**Mus musculus Chloride intracellular channel protein 3 (Clic3)**

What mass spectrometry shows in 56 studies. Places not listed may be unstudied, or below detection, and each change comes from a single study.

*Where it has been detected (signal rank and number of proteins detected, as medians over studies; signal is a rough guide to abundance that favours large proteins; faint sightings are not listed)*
- glomeruli [rank 460 of 9700 (1 study)]
- tear fluid [rank 190 of 1300 (2 studies, 69 to 320)]
- podocytes [rank 440 of 3500 (1 study)]
- kidney glomerulus [rank 790 of 8800 (1 study)]
- lung [rank 600 of 5000 (21 studies, middle half 440 to 870)]
- lung tumor [rank 920 of 5500 (1 study)]
- kidney tubules [rank 1000 of 6600 (1 study)]
- glomerulus [rank 970 of 5100 (4 studies, 520 to 1300)]
- saliva [rank 820 of 2700 (1 study)]
- back skin [rank 1100 of 3600 (1 study)]
- paw skin [rank 1500 of 6900 (2 studies, 1400 to 1500)]
- alveolar type 2 cells [rank 1100 of 3700 (1 study)]
- type II pneumocytes [rank 860 of 1600 (1 study)]
- forepaw [rank 1400 of 3500 (1 study)]
- sperm [rank 1800 of 4200 (3 studies, 1300 to 2700)]
- skin [rank 2400 of 5500 (2 studies, 1900 to 3000)]
- morula [rank 2100 of 3300 (1 study)]
- left atrium [rank 3000 of 5500 (1 study)]
- small cell lung cancer cells [rank 3200 of 5700 (1 study)]
- stomach [rank 4200 of 8000 (2 studies)]
- brain endothelial cells [rank 4000 of 7200 (1 study)]
- liver-recruited macrophages [rank 3200 of 4600 (1 study)]
- C2C12 myotubes [rank 3500 of 5300 (2 studies, 2100 to 4900)]
- kidney [rank 5000 of 7400 (3 studies, 2500 to 5000)]
- hepatoma cells [rank 5500 of 8600 (1 study)]

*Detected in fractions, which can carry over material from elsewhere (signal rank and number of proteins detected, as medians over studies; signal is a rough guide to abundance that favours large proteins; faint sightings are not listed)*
- lung, nuclear extract [rank 170 of 7400 (1 study)]
- lung, extracellular vesicles [rank 900 of 3600 (1 study)]

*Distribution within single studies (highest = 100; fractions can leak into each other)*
- left atrium 100, right atrium 41
- podocytes 100, mesangial cells 1
- lung 100, stomach 21
- paw skin 100

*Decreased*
- C2C12 mouse myotubes | sorafenib vs DMSO | quantified only in DMSO control (n=3)
- cultured mouse keratinocytes co-cultured with dermal fibroblasts | Foxn1 overexpression vs GFP control, both in normoxia | 1.5×
- cultured mouse keratinocytes co-cultured with dermal fibroblasts | Foxn1 overexpression vs GFP control, both in hypoxia | 1.5×
- isolated glomeruli of mice | anti-THSD7A IgG vs control IgG, in wild-type mice | 1.7× (n=7)
- primary hepatocytes isolated from liver of adult male C57BL/6NTac mice and 2D-cultured vs liver of adult male C57BL/6NTac mice | 24 h 2D culture of primary hepatocytes vs whole liver | quantified only in Liver (n=8)
- skin of mice | skin incision vs sham | 1.8× (n=3)
- tears of adult male mice | corneal abrasion (18 h) vs basal, in Pax6+/- mutant mice | 2.8× (n=5)
- tears of adult female mice | Pax6+/- mutant vs Pax6+/+ control, basal tears | 1.7× (n=5)

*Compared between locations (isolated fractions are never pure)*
- Mus musculus nuclear extract | kidney vs liver, ZT7 | 3.6× higher (n=3)
- heart tissue of mice | left atrium vs left ventricle | quantified only in left atrium (n=3)
- Mus musculus nuclear extract | lung vs liver, ZT7 | 150× higher (n=3)